Drosophila melanogaster sws, Neuropathy target esterase sws

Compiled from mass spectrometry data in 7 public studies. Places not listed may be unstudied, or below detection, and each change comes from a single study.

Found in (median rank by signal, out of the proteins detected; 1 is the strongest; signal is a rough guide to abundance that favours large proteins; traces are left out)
testis | rank 1400 of 5700 (1 study)
S2R+ cells | rank 1700 of 4200 (1 study)
head | rank 3500 of 5300 (3 studies, 2600 to 3500)
prepupa | rank 4200 of 6900 (1 study)

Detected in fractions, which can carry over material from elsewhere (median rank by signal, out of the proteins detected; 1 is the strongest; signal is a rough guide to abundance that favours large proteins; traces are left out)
S2 cells, lipid droplets | rank 1000 of 4100 (1 study)